## VTG3 – Vitellogenin-3, Gallus gallus

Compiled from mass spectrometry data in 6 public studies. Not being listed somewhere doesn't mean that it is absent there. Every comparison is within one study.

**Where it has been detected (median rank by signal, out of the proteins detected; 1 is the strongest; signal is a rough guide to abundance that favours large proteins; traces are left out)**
* egg yolk: no. 4 of 58 (1 study)
* midbrain: no. 120 of 5800 (1 study)

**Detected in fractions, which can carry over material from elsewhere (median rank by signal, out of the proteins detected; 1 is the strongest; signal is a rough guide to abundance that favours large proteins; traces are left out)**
* egg yolk, extracellular vesicles: no. 8 of 290 (2 studies, 4 to 11)

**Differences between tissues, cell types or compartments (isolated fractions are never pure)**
* migrasomes (collagen) vs cell body, in Gallus gallus embryo cells: 2-fold higher (n=3)

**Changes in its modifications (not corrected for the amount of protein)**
* S1039+T1045 phosphorylation (A0A3Q2U347): 4 h incubation at 37.8 °C vs diapause, in chicken embryos (blastoderm): 1.3-fold lower (n=3)
* S1046 phosphorylation (A0A3Q2U347): 4 h incubation at 37.8 °C vs diapause, in chicken embryos (blastoderm): 1.6-fold lower (n=3)
* S1046+S1047 phosphorylation (A0A3Q2U347): diapause (cold storage at 16 °C for about a week) vs fresh, in chicken embryos (blastoderm): 1.5-fold higher (n=3)
* S1046+S1047 phosphorylation (A0A3Q2U347): 4 h incubation at 37.8 °C vs diapause, in chicken embryos (blastoderm): 1.6-fold lower (n=3)
* S1056 phosphorylation (A0A3Q2U347): 4 h incubation at 37.8 °C vs diapause, in chicken embryos (blastoderm): 1.4-fold lower (n=3)
* S1389 phosphorylation (A0A3Q2U347): diapause (cold storage at 16 °C for about a week) vs fresh, in chicken embryos (blastoderm): 1.8-fold higher (n=3)
* S1389 phosphorylation (A0A3Q2U347): 4 h incubation at 37.8 °C vs diapause, in chicken embryos (blastoderm): 1.7-fold lower (n=3)
* S149+S152+T153 phosphorylation (Q91025): 4 h incubation at 37.8 °C vs diapause, in chicken embryos (blastoderm): 1.7-fold lower (n=3)
* S150+S151 phosphorylation (Q91025): 4 h incubation at 37.8 °C vs diapause, in chicken embryos (blastoderm): 1.6-fold lower (n=3)
* S155+S157 phosphorylation (Q91025): 4 h incubation at 37.8 °C vs diapause, in chicken embryos (blastoderm): 1.7-fold lower (n=3)
* S157+S158 phosphorylation (Q91025): 4 h incubation at 37.8 °C vs diapause, in chicken embryos (blastoderm): 1.4-fold lower (n=3)
* S158 phosphorylation (Q91025): 4 h incubation at 37.8 °C vs diapause, in chicken embryos (blastoderm): 1.6-fold lower (n=3)
* S162+S168+S169 phosphorylation (Q91025): 4 h incubation at 37.8 °C vs diapause, in chicken embryos (blastoderm): 1.6-fold lower (n=3)
* S1626 phosphorylation (A0A3Q2U347): 4 h incubation at 37.8 °C vs diapause, in chicken embryos (blastoderm): 1.5-fold lower (n=3)
* S1680 phosphorylation (A0A3Q2U347): diapause (cold storage at 16 °C for about a week) vs fresh, in chicken embryos (blastoderm): 1.7-fold higher (n=3)
* S1680 phosphorylation (A0A3Q2U347): 4 h incubation at 37.8 °C vs diapause, in chicken embryos (blastoderm): 1.9-fold lower (n=3)
* S174 phosphorylation (A0A3Q2U347): 4 h incubation at 37.8 °C vs diapause, in chicken embryos (blastoderm): 1.4-fold lower (n=3)
* S292+S296+S300 phosphorylation (Q91025): diapause (cold storage at 16 °C for about a week) vs fresh, in chicken embryos (blastoderm): 1.6-fold higher (n=3)
* S292+S296+S300 phosphorylation (Q91025): 4 h incubation at 37.8 °C vs diapause, in chicken embryos (blastoderm): 1.6-fold lower (n=3)
* S296 phosphorylation (Q91025): 4 h incubation at 37.8 °C vs diapause, in chicken embryos (blastoderm): 1.5-fold lower (n=3)
* S924 phosphorylation (A0A3Q2U347): diapause (cold storage at 16 °C for about a week) vs fresh, in chicken embryos (blastoderm): 1.8-fold higher (n=3)
* S924 phosphorylation (A0A3Q2U347): 4 h incubation at 37.8 °C vs diapause, in chicken embryos (blastoderm): 1.7-fold lower (n=3)
* S930 phosphorylation (A0A3Q2U347): diapause (cold storage at 16 °C for about a week) vs fresh, in chicken embryos (blastoderm): 1.5-fold higher (n=3)
* S930 phosphorylation (A0A3Q2U347): 4 h incubation at 37.8 °C vs diapause, in chicken embryos (blastoderm): 1.7-fold lower (n=3)
* S930+S935 phosphorylation (A0A3Q2U347): 4 h incubation at 37.8 °C vs diapause, in chicken embryos (blastoderm): 1.9-fold lower (n=3)
* T1045 phosphorylation (A0A3Q2U347): 4 h incubation at 37.8 °C vs diapause, in chicken embryos (blastoderm): 1.5-fold lower (n=3)
* T1670+S1680 phosphorylation (A0A3Q2U347): 4 h incubation at 37.8 °C vs diapause, in chicken embryos (blastoderm): 1.5-fold lower (n=3)